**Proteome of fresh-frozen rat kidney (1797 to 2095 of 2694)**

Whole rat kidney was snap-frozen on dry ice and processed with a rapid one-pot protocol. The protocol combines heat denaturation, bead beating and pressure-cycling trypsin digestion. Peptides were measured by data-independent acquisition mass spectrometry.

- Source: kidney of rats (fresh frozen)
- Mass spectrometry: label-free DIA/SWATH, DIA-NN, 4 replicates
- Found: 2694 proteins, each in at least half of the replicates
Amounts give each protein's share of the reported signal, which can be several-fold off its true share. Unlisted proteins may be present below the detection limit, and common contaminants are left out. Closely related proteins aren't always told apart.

- Uba3 NEDD8-activating enzyme E1 catalytic subunit [Q99MI7] — 20 ppm
- Isca1 Iron-sulfur cluster assembly 1 homolog, mitochondrial [Q80W96] — 20 ppm
- Arfgef2 Brefeldin A-inhibited guanine nucleotide-exchange protein 2 [Q7TSU1] — 20 ppm
- Plcb1 1-phosphatidylinositol 4,5-bisphosphate phosphodiesterase beta-1 [P10687] — 20 ppm
- Ptgds Prostaglandin-H2 D-isomerase [P22057] — 20 ppm
- C6 Complement component C6 [Q811M5] — 20 ppm
- Col12a1 Collagen alpha-1(XII) chain [P70560] — 20 ppm
- Trappc1 Trafficking protein particle complex subunit 1 [Q2KMM2] — 20 ppm
- Necap2 Adaptin ear-binding coat-associated protein 2 [Q6P756] — 20 ppm
- Lonp2 Lon protease homolog 2, peroxisomal [Q3MIB4] — 20 ppm
- Snrpc U1 small nuclear ribonucleoprotein C [D3ZCL3] — 20 ppm
- Cpox Oxygen-dependent coproporphyrinogen-III oxidase, mitochondrial [Q3B7D0] — 20 ppm
- Exoc8 Exocyst complex component 8 [O54924] — 20 ppm
- Ctnnbl1 Beta-catenin-like protein 1 [Q4V8K2] — 20 ppm
- Rhbg Ammonium transporter Rh type B [Q68FT6] — 20 ppm
- Epn1 Epsin-1 [O88339] — 20 ppm
- Ap3m1 AP-3 complex subunit mu-1 [P53676] — 20 ppm
- Mob1a MOB kinase activator 1A [Q3T1J9] — 20 ppm
- Myo1e Unconventional myosin-Ie [Q63356] — 20 ppm
- Mrps26 Small ribosomal subunit protein mS26 [Q9EPJ3] — 20 ppm
- Pdxp Chronophin [Q8VD52] — 20 ppm
- Dnajc8 DnaJ homolog subfamily C member 8 [Q642C0] — 20 ppm
- Deup1 Deuterosome assembly protein 1 [Q5U3Z6] — 20 ppm
- Sh3glb1 Endophilin-B1 [Q6AYE2] — 20 ppm
- Adprh ADP-ribosylhydrolase ARH1 [Q02589] — 20 ppm
- Arfgap1 ADP-ribosylation factor GTPase-activating protein 1 [Q62848] — 20 ppm
- Fcho2 F-BAR domain only protein 2 [D3ZYR1] — 19 ppm
- Src Proto-oncogene tyrosine-protein kinase Src [Q9WUD9] — 19 ppm
- Pecam1 Platelet endothelial cell adhesion molecule [Q3SWT0] — 19 ppm
- Nploc4 Nuclear protein localization protein 4 homolog [Q9ES54] — 19 ppm
- Dctn4 Dynactin subunit 4 [Q9QUR2] — 19 ppm
- Dpysl3 Dihydropyrimidinase-related protein 3 [Q62952] — 19 ppm
- Vps52 Vacuolar protein sorting-associated protein 52 homolog [O55166] — 19 ppm
- Ube4a Ubiquitin conjugation factor E4 A [Q6P7A2] — 19 ppm
- Herc4 Probable E3 ubiquitin-protein ligase HERC4 [Q5PQN1] — 19 ppm
- Sycp2 Synaptonemal complex protein 2 [O70608] — 19 ppm
- Scfd1 Sec1 family domain-containing protein 1 [Q62991] — 19 ppm
- Plxna3 Plexin-A3 [D3ZPX4] — 19 ppm
- Minpp1 Multiple inositol polyphosphate phosphatase 1 [O35217] — 19 ppm
- Slc38a3 Sodium-coupled neutral amino acid transporter 3 [Q9JHZ9] — 19 ppm
- Surf1 Surfeit locus protein 1 [Q9QXU2] — 19 ppm
- Pex19 Peroxisomal biogenesis factor 19 [Q9QYU1] — 19 ppm
- Cul3 Cullin-3 [B5DF89] — 19 ppm
- Ppp4r1 Serine/threonine-protein phosphatase 4 regulatory subunit 1 [Q8VI02] — 19 ppm
- Gmppa Mannose-1-phosphate guanylyltransferase regulatory subunit alpha [Q5XIC1] — 19 ppm
- Aak1 AP2-associated protein kinase 1 [P0C1X8] — 19 ppm
- Kalrn Kalirin [P97924] — 19 ppm
- Gtpbp1 GTP-binding protein 1 [D2XV59] — 19 ppm
- Sgpl1 Sphingosine-1-phosphate lyase 1 [Q8CHN6] — 19 ppm
- Qki KH domain-containing RNA-binding protein QKI [Q91XU1] — 19 ppm
- Mapk9 Mitogen-activated protein kinase 9 [P49186] — 19 ppm
- Dkc1 H/ACA ribonucleoprotein complex subunit DKC1 [P40615] — 19 ppm
- Sec61a1 Protein transport protein Sec61 subunit alpha isoform 1 [P61621] — 19 ppm
- Dnaaf1 Dynein axonemal assembly factor 1 [Q6AYH9] — 19 ppm
- Parp1 Poly [ADP-ribose] polymerase 1 [P27008] — 19 ppm
- Vac14 Protein VAC14 homolog [Q80W92] — 19 ppm
- Slc12a9 Solute carrier family 12 member 9 [Q66HR0] — 19 ppm
- Myo1b Unconventional myosin-Ib [Q05096] — 19 ppm
- Smu1 WD40 repeat-containing protein SMU1 [Q99M63] — 19 ppm
- Cdc5l Cell division cycle 5-like protein [O08837] — 18 ppm
- Scrn1 Secernin-1 [Q6AY84] — 18 ppm
- Glrx Glutaredoxin-1 [Q9ESH6] — 18 ppm
- Scamp1 Secretory carrier-associated membrane protein 1 [P56603] — 18 ppm
- Mgp Matrix Gla protein [P08494] — 18 ppm
- Ssrp1 FACT complex subunit SSRP1 [Q04931] — 18 ppm
- Ggh Gamma-glutamyl hydrolase [Q62867] — 18 ppm
- Prkaa1 5'-AMP-activated protein kinase catalytic subunit alpha-1 [P54645] — 18 ppm
- Ggact Gamma-glutamylaminecyclotransferase [Q4KM86] — 18 ppm
- H2ac18 Histone H2A type 2-A [P0CC09] — 18 ppm
- Hbs1l HBS1-like protein [Q6AXM7] — 18 ppm
- Ik Protein Red [Q66HG8] — 18 ppm
- Igbp1 Immunoglobulin-binding protein 1 [O08836] — 18 ppm
- Faf1 FAS-associated factor 1 [Q924K2] — 18 ppm
- Aimp2 Aminoacyl tRNA synthase complex-interacting multifunctional protein 2 [Q32PX2] — 18 ppm
- Nucb2 Nucleobindin-2 [Q9JI85] — 18 ppm
- Mpp3 MAGUK p55 subfamily member 3 [O88954] — 18 ppm
- Cyp2c55 Cytochrome P450 2C55 [P33273] — 18 ppm
- Necap1 Adaptin ear-binding coat-associated protein 1 [P69682] — 18 ppm
- Ubtf Nucleolar transcription factor 1 [P25977] — 18 ppm
- Slc25a42 Mitochondrial coenzyme A transporter SLC25A42 [P0C546] — 18 ppm
- Thtpa Thiamine-triphosphatase [Q8CGV7] — 18 ppm
- Dpyd Dihydropyrimidine dehydrogenase [NADP(+)] [O89000] — 18 ppm
- Gak Cyclin-G-associated kinase [P97874] — 18 ppm
- Mrps31 Small ribosomal subunit protein mS31 [B0BN56] — 18 ppm
- Adcy5 Adenylate cyclase type 5 [Q04400] — 18 ppm
- Coq10b Coenzyme Q-binding protein COQ10 homolog B, mitochondrial [Q5I0I9] — 18 ppm
- Mrpl37 Large ribosomal subunit protein mL37 [Q6AXT0] — 18 ppm
- Sh3gl1 Endophilin-A2 [O35964] — 18 ppm
- Wdr91 WD repeat-containing protein 91 [B2RYI0] — 18 ppm
- Timm23 Mitochondrial import inner membrane translocase subunit Tim23 [O35093] — 18 ppm
- Alcam CD166 antigen [O35112] — 18 ppm
- Rhob Rho-related GTP-binding protein RhoB [P62747] — 18 ppm
- Erap1 Endoplasmic reticulum aminopeptidase 1 [Q9JJ22] — 18 ppm
- Ctbs Di-N-acetylchitobiase [Q01460] — 18 ppm
- Ppm1g Protein phosphatase 1G [F1LNI5] — 18 ppm
- Clic6 Chloride intracellular channel protein 6 [Q811Q2] — 18 ppm
- Ndufaf7 Protein arginine methyltransferase NDUFAF7, mitochondrial [Q5XI79] — 18 ppm
- Ctsz Cathepsin Z [Q9R1T3] — 18 ppm
- Skic8 Superkiller complex protein 8 [Q4V7A0] — 18 ppm
- Kif27 Kinesin-like protein KIF27 [Q7M6Z5] — 18 ppm
- Olfml3 Olfactomedin-like protein 3 [B0BNI5] — 18 ppm
- Pspc1 Paraspeckle component 1 [Q4KLH4] — 18 ppm
- Aqp2 Aquaporin-2 [P34080] — 18 ppm
- Nup155 Nuclear pore complex protein Nup155 [P37199] — 18 ppm
- Fcgrt IgG receptor FcRn large subunit p51 [P13599] — 18 ppm
- Memo1 Protein MEMO1 [Q4QQR9] — 17 ppm
- Patj InaD-like protein [F1MAD2] — 17 ppm
- Slc2a5 Solute carrier family 2, facilitated glucose transporter member 5 [P43427] — 17 ppm
- Rock2 Rho-associated protein kinase 2 [Q62868] — 17 ppm
- Uqcc2 Ubiquinol-cytochrome-c reductase complex assembly factor 2 [B5DFN3] — 17 ppm
- Pcnp PEST proteolytic signal-containing nuclear protein [Q7TP40] — 17 ppm
- Sfxn5 Sideroflexin-5 [Q8CFD0] — 17 ppm
- Luzp1 Leucine zipper protein 1 [Q9ESV1] — 17 ppm
- Idnk Probable gluconokinase [Q32PY9] — 17 ppm
- Cyp2d26 Cytochrome P450 2D26 [P10634] — 17 ppm
- Ptprf Receptor-type tyrosine-protein phosphatase F [Q64604] — 17 ppm
- Cyb5r2 NADH-cytochrome b5 reductase 2 [Q6AY12] — 17 ppm
- Mrpl11 Large ribosomal subunit protein uL11m [Q5XIE3] — 17 ppm
- Ubxn4 UBX domain-containing protein 4 [Q5HZY0] — 17 ppm
- Arhgef2 Rho guanine nucleotide exchange factor 2 [Q5FVC2] — 17 ppm
- Slk STE20-like serine/threonine-protein kinase [O08815] — 17 ppm
- Apom Apolipoprotein M [P14630] — 17 ppm
- Gucy1b1 Guanylate cyclase soluble subunit beta-1 [P20595] — 17 ppm
- Aox3 Aldehyde oxidase 3 [Q5QE80] — 17 ppm
- Ngly1 Peptide-N(4)-(N-acetyl-beta-glucosaminyl)asparagine amidase [Q5XI55] — 17 ppm
- Atg3 Ubiquitin-like-conjugating enzyme ATG3 [Q6AZ50] — 17 ppm
- Slc25a18 Mitochondrial glutamate carrier 2 [Q505J6] — 17 ppm
- Galt Galactose-1-phosphate uridylyltransferase [P43424] — 17 ppm
- Ndufaf5 Arginine-hydroxylase NDUFAF5, mitochondrial [B2GV71] — 17 ppm
- Ablim2 Actin-binding LIM protein 2 [Q6KC51] — 17 ppm
- Fbxo30 F-box only protein 30 [Q5XI67] — 17 ppm
- RT1-Bb Rano class II histocompatibility antigen, B-1 beta chain [P29826] — 17 ppm
- Ppm1f Protein phosphatase 1F [Q9WVR7] — 17 ppm
- Nae1 NEDD8-activating enzyme E1 regulatory subunit [Q9Z1A5] — 17 ppm
- Wdr77 Methylosome protein WDR77 [Q4QR85] — 17 ppm
- Exoc2 Exocyst complex component 2 [O54921] — 17 ppm
- Prpsap1 Phosphoribosyl pyrophosphate synthase-associated protein 1 [Q63468] — 17 ppm
- Lss Lanosterol synthase [P48450] — 17 ppm
- Xpnpep3 Xaa-Pro aminopeptidase 3 [B5DEQ3] — 17 ppm
- Fam221b Protein FAM221B [Q66HD8] — 17 ppm
- Pacsin1 Protein kinase C and casein kinase substrate in neurons protein 1 [Q9Z0W5] — 17 ppm
- Steap4 Metalloreductase STEAP4 [Q4V8K1] — 17 ppm
- Ift80 Intraflagellar transport protein 80 homolog [Q66HB3] — 17 ppm
- Arhgap27 Rho GTPase-activating protein 27 [Q6TLK4] — 17 ppm
- Dars2 Aspartate--tRNA ligase, mitochondrial [Q3KRD0] — 17 ppm
- Eid3 EP300-interacting inhibitor of differentiation 3 [Q4V8G2] — 17 ppm
- Rab3ip Rab-3A-interacting protein [Q62739] — 17 ppm
- Ppm1a Protein phosphatase 1A [P20650] — 17 ppm
- Crot Peroxisomal carnitine O-octanoyltransferase [P11466] — 17 ppm
- Ndufaf3 NADH dehydrogenase [ubiquinone] 1 alpha subcomplex assembly factor 3 [O08776] — 17 ppm
- C4bpa C4b-binding protein alpha chain [Q63514] — 17 ppm
- Sigirr Single Ig IL-1-related receptor [Q4V892] — 17 ppm
- Usp15 Ubiquitin carboxyl-terminal hydrolase 15 [Q9R085] — 17 ppm
- Pir Pirin [Q5M827] — 17 ppm
- Rwdd1 RWD domain-containing protein 1 [Q99ND9] — 17 ppm
- Fam98a Protein FAM98A [Q5FWT1] — 17 ppm
- Trappc4 Trafficking protein particle complex subunit 4 [Q69BT7] — 17 ppm
- Arfgap2 ADP-ribosylation factor GTPase-activating protein 2 [Q3MID3] — 17 ppm
- Washc2 WASH complex subunit 2 [Q80X08] — 17 ppm
- Strn Striatin [P70483] — 17 ppm
- Ddx46 Probable ATP-dependent RNA helicase DDX46 [Q62780] — 17 ppm
- Gar1 H/ACA ribonucleoprotein complex subunit 1 [Q6AYA1] — 17 ppm
- Mcts1 Malignant T-cell-amplified sequence 1 [Q4G009] — 17 ppm
- Exoc7 Exocyst complex component 7 [O54922] — 17 ppm
- Mrpl16 Large ribosomal subunit protein uL16m [Q5M818] — 17 ppm
- Pdcd4 Programmed cell death protein 4 [Q9JID1] — 16 ppm
- Cfd Complement factor D [P32038] — 16 ppm
- Gstm7 Glutathione S-transferase Mu 7 [P08009] — 16 ppm
- Selenof Selenoprotein F [Q923V8] — 16 ppm
- Snapin SNARE-associated protein Snapin [P60192] — 16 ppm
- Gorasp2 Golgi reassembly-stacking protein 2 [Q9R064] — 16 ppm
- Nes Nestin [P21263] — 16 ppm
- P33monox Putative monooxygenase p33MONOX [Q5U2R6] — 16 ppm
- Tbcel Tubulin-specific chaperone cofactor E-like protein [Q5PQJ7] — 16 ppm
- Cd1d Antigen-presenting glycoprotein CD1d [Q63493] — 16 ppm
- Fnta Protein farnesyltransferase/geranylgeranyltransferase type-1 subunit alpha [Q04631] — 16 ppm
- Slc28a1 Sodium/nucleoside cotransporter 1 [Q62674] — 16 ppm
- Wbp2 WW domain-binding protein 2 [Q8R478] — 16 ppm
- Acsl4 Long-chain-fatty-acid--CoA ligase 4 [O35547] — 16 ppm
- Camk1 Calcium/calmodulin-dependent protein kinase type 1 [Q63450] — 16 ppm
- Reep6 Receptor expression-enhancing protein 6 [Q5XI60] — 16 ppm
- Stx8 Syntaxin-8 [Q9Z2Q7] — 16 ppm
- Smarca4 SWI/SNF-related matrix-associated actin-dependent regulator of chromatin subfamily A member 4 [Q8K1P7] — 16 ppm
- Ptp4a2/Ptp4a1 Protein tyrosine phosphatase type IVA 2 [Q6P9X4] — 16 ppm
- Eif1a Eukaryotic translation initiation factor 1A [Q6VV72] — 16 ppm
- Prkcd Protein kinase C delta type [P09215] — 16 ppm
- Sf3a2 Splicing factor 3A subunit 2 [Q6AXT8] — 16 ppm
- Fbxo7 F-box only protein 7 [Q68FS3] — 16 ppm
- Ptpn23 Tyrosine-protein phosphatase non-receptor type 23 [O88902] — 16 ppm
- Rabep2 Rab GTPase-binding effector protein 2 [Q62835] — 16 ppm
- Slc7a13 Solute carrier family 7 member 13 [Q5RKI7] — 16 ppm
- Rab13 Ras-related protein Rab-13 [P35286] — 16 ppm
- Mrpl24 Large ribosomal subunit protein uL24m [Q66H47] — 16 ppm
- Gipc1 PDZ domain-containing protein GIPC1 [Q9Z254] — 16 ppm
- Yes1/Src Tyrosine-protein kinase Yes [F1LM93] — 16 ppm
- Yars2 Tyrosine--tRNA ligase, mitochondrial [Q5I0L3] — 16 ppm
- Arhgap24 Rho GTPase-activating protein 24 [Q5U2Z7] — 16 ppm
- Arhgef7 Rho guanine nucleotide exchange factor 7 [O55043] — 16 ppm
- Ddx21 Nucleolar RNA helicase 2 [Q3B8Q1] — 16 ppm
- Ecm1 Extracellular matrix protein 1 [Q62894] — 16 ppm
- Mfge8 Lactadherin [P70490] — 16 ppm
- Eln Elastin [Q99372] — 16 ppm
- Fscn1 Fascin [P85845] — 16 ppm
- Naa35 N-alpha-acetyltransferase 35, NatC auxiliary subunit [Q6DKG0] — 16 ppm
- Evl Ena/VASP-like protein [O08719] — 16 ppm
- Eif2b3 Translation initiation factor eIF2B subunit gamma [P70541] — 16 ppm
- Pi4ka Phosphatidylinositol 4-kinase alpha [O08662] — 16 ppm
- Aif1 Allograft inflammatory factor 1 [P55009] — 16 ppm
- Dnaaf2 Protein kintoun [Q5FVL7] — 16 ppm
- Commd3 COMM domain-containing protein 3 [Q6P9U3] — 16 ppm
- Stam2 Signal transducing adapter molecule 2 [Q5XHY7] — 15 ppm
- Gbp2 Guanylate-binding protein 2 [Q63663] — 15 ppm
- Serpind1 Heparin cofactor 2 [Q64268] — 15 ppm
- Wdr7 WD repeat-containing protein 7 [Q9ERH3] — 15 ppm
- Rogdi Protein rogdi homolog [Q4V7D2] — 15 ppm
- Lrrc57 Leucine-rich repeat-containing protein 57 [Q5FVI3] — 15 ppm
- Mybbp1a Myb-binding protein 1A [O35821] — 15 ppm
- Ccdc93 Coiled-coil domain-containing protein 93 [Q5BJT7] — 15 ppm
- Coq4 Ubiquinone biosynthesis protein COQ4 homolog, mitochondrial [Q4FZU1] — 15 ppm
- Fbln5 Fibulin-5 [Q9WVH8] — 15 ppm
- Rnf181 E3 ubiquitin-protein ligase RNF181 [Q6AXU4] — 15 ppm
- Slc12a4 Solute carrier family 12 member 4 [Q63632] — 15 ppm
- Parg Poly(ADP-ribose) glycohydrolase [Q9QYM2] — 15 ppm
- Pdia5 Protein disulfide-isomerase A5 [Q5I0H9] — 15 ppm
- Dync1li2 Cytoplasmic dynein 1 light intermediate chain 2 [Q62698] — 15 ppm
- Rab3gap2 Rab3 GTPase-activating protein non-catalytic subunit [Q5U1Z0] — 15 ppm
- Akap1 A-kinase anchor protein 1, mitochondrial [O88884] — 15 ppm
- Acaca Acetyl-CoA carboxylase 1 [P11497] — 15 ppm
- Lnpep Leucyl-cystinyl aminopeptidase [P97629] — 15 ppm
- Cnn1 Calponin-1 [Q08290] — 15 ppm
- Lbr Delta(14)-sterol reductase LBR [O08984] — 15 ppm
- Prune1 Exopolyphosphatase PRUNE1 [Q6AYG3] — 15 ppm
- Sumo1 Small ubiquitin-related modifier 1 [Q5I0H3] — 15 ppm
- Entpd1 Ectonucleoside triphosphate diphosphohydrolase 1 [P97687] — 15 ppm
- Dohh Deoxyhypusine hydroxylase [Q5PPJ4] — 15 ppm
- Cd200 OX-2 membrane glycoprotein [P04218] — 15 ppm
- Slc5a1 Sodium/glucose cotransporter 1 [P53790] — 15 ppm
- Bax Apoptosis regulator BAX [Q63690] — 15 ppm
- Myl12b/Myl9 Myosin regulatory light chain 12B [P18666] — 15 ppm
- Ric8a Chaperone Ric-8A [Q80ZG1] — 15 ppm
- Mob4 MOB-like protein phocein [Q9QYW3] — 15 ppm
- Ncbp1 Nuclear cap-binding protein subunit 1 [Q56A27] — 15 ppm
- Babam1 BRISC and BRCA1-A complex member 1 [Q5XIJ6] — 15 ppm
- Exoc5 Exocyst complex component 5 [P97878] — 15 ppm
- Mapkapk3 MAP kinase-activated protein kinase 3 [Q66H84] — 15 ppm
- Tubb2b Tubulin beta-2B chain [Q3KRE8] — 15 ppm
- Entpd2 Ectonucleoside triphosphate diphosphohydrolase 2 [O35795] — 15 ppm
- Cap2 Adenylyl cyclase-associated protein 2 [P52481] — 15 ppm
- Mrps7 Small ribosomal subunit protein uS7m [Q5I0K8] — 15 ppm
- Slc6a18 Sodium-dependent neutral amino acid transporter B(0)AT3 [Q62687] — 15 ppm
- Zranb2 Zinc finger Ran-binding domain-containing protein 2 [O35986] — 15 ppm
- Mrrf Ribosome-recycling factor, mitochondrial [Q5RKI9] — 15 ppm
- Csk Tyrosine-protein kinase CSK [P32577] — 15 ppm
- Unc119 Protein unc-119 homolog A [Q62885] — 15 ppm
- Hmbs Porphobilinogen deaminase [P19356] — 15 ppm
- Acot12 Acetyl-coenzyme A thioesterase [Q99NB7] — 15 ppm
- Mrpl10 Large ribosomal subunit protein uL10m [P0C2C4] — 15 ppm
- Bloc1s1 Biogenesis of lysosome-related organelles complex 1 subunit 1 [D3ZKU7] — 15 ppm
- Tor1aip2 Torsin-1A-interacting protein 2 [Q6P752] — 15 ppm
- Ugt1a7 UDP-glucuronosyltransferase 1A7 [Q64633] — 15 ppm
- Cd99l2 CD99 antigen-like protein 2 [Q8R1R5] — 15 ppm
- Gnao1 Guanine nucleotide-binding protein G(o) subunit alpha [P59215] — 15 ppm
- Plcb3 1-phosphatidylinositol 4,5-bisphosphate phosphodiesterase beta-3 [Q99JE6] — 15 ppm
- Gosr2 Golgi SNAP receptor complex member 2 [O35165] — 15 ppm
- Mybph Myosin-binding protein H [O88599] — 15 ppm
- Spg7 Mitochondrial inner membrane m-AAA protease component paraplegin [Q7TT47] — 15 ppm
- Ilkap Integrin-linked kinase-associated serine/threonine phosphatase 2C [Q9Z1Z6] — 15 ppm
- Dnajc12 DnaJ homolog subfamily C member 12 [Q925T0] — 15 ppm
- Gsk3b Glycogen synthase kinase-3 beta [P18266] — 14 ppm
- Cyp2d4 Cytochrome P450 2D4 [Q64680] — 14 ppm
- Epn2 Epsin-2 [Q9Z1Z3] — 14 ppm
- Eif2b5 Translation initiation factor eIF2B subunit epsilon [Q64350] — 14 ppm
- Pak1 Serine/threonine-protein kinase PAK 1 [P35465] — 14 ppm
- Prps1 Ribose-phosphate pyrophosphokinase 1 [P60892] — 14 ppm
- Mapre2 Microtubule-associated protein RP/EB family member 2 [Q3B8Q0] — 14 ppm
- Si Sucrase-isomaltase, intestinal [P23739] — 14 ppm
- Cyp4f4 Cytochrome P450 4F4 [P51869] — 14 ppm
- Mtmr6 Phosphatidylinositol-3,5-bisphosphate 3-phosphatase MTMR6 [A0A0G2JXT6] — 14 ppm
- Sh2b1 SH2B adapter protein 1 [Q62985] — 14 ppm
- Rcn2 Reticulocalbin-2 [Q62703] — 14 ppm
- Nup62 Nuclear pore glycoprotein p62 [P17955] — 14 ppm
- Rabggtb Geranylgeranyl transferase type-2 subunit beta [Q08603] — 14 ppm
- Impact Protein IMPACT [Q5GFD9] — 14 ppm
- Brox BRO1 domain-containing protein BROX [Q4V8K5] — 14 ppm
- Dhx30 ATP-dependent RNA helicase DHX30 [Q5BJS0] — 14 ppm
- Akt3 RAC-gamma serine/threonine-protein kinase [Q63484] — 14 ppm
- Dcaf8 DDB1- and CUL4-associated factor 8 [Q5U2M6] — 14 ppm
- Naa11 N-alpha-acetyltransferase 11 [Q4V8K3] — 14 ppm
- Pcna Proliferating cell nuclear antigen [P04961] — 14 ppm
- Pfkfb3/Pfkfb1/Pfkfb4/… 6-phosphofructo-2-kinase/fructose-2,6-bisphosphatase 3 [O35552] — 14 ppm
- Mtor Serine/threonine-protein kinase mTOR [P42346] — 14 ppm
- Rai14 Ankycorbin [Q5U312] — 14 ppm
- Lxn Latexin [Q64361] — 14 ppm
- Sts Steryl-sulfatase [P15589] — 14 ppm
- Chmp5 Charged multivesicular body protein 5 [Q4QQV8] — 14 ppm
- Ptpn11 Tyrosine-protein phosphatase non-receptor type 11 [P41499] — 14 ppm
- Tmod2 Tropomodulin-2 [P70566] — 14 ppm
- Elmo3 Engulfment and cell motility protein 3 [Q499U2] — 14 ppm
- Col11a1 Collagen alpha-1(XI) chain [P20909] — 14 ppm